**Try5 Trypsin-5 in Mus musculus**

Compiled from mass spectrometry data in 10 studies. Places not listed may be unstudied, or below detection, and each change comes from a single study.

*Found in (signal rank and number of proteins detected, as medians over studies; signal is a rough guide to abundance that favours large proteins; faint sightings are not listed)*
  feces (Mus musculus with microbial community)	no. 50 of 170 (1 study)
  intestine	no. 740 of 7600 (3 studies, 650 to 2200)
  feces (microbial community with Mus musculus)	no. 270 of 750 (1 study)
  pancreatic islets	no. 780 of 5500 (3 studies, 630 to 5500)

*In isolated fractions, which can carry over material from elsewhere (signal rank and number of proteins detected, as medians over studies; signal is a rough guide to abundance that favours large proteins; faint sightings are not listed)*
  pancreas, soluble fraction	no. 81 of 4000 (1 study)

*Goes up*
  high-fat diet vs control diet, in faeces of mice: 5.4× (n=9)

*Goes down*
  2'-fucosyllactose supplementation vs none, both on a high-fat diet, in faeces of mice: 3.9× (n=9)

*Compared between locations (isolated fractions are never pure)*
  liver vs brain, in Mus musculus: 1.6× higher (n=2)